== ATP synthase-coupling factor 6, mitochondrial (ATP5J), Homo sapiens ==

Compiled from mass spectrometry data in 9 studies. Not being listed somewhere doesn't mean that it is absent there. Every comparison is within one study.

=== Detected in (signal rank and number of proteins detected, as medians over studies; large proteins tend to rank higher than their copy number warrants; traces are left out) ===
- ReN-derived astrocytes	no. 570 of 2300 (1 study)
- brain microvascular endothelial cells	no. 1100 of 4400 (2 studies, 920 to 1200)
- coronary artery smooth muscle cells	no. 1200 of 3600 (2 studies, 1100 to 1400)
- T24 cells	no. 1700 of 5700 (1 study)
- blood platelets	no. 1700 of 4100 (1 study)

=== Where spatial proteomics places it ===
- mitochondrion	NCI-H1568 cells, NCI-H1975 cells, NCI-H2009 cells

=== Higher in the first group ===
- day 59 duct-like organoids vs day 13 pancreatic progenitors — pancreatic cells differentiated in vitro from human embryonic stem cell line HUES8 — 1.9x (n=3)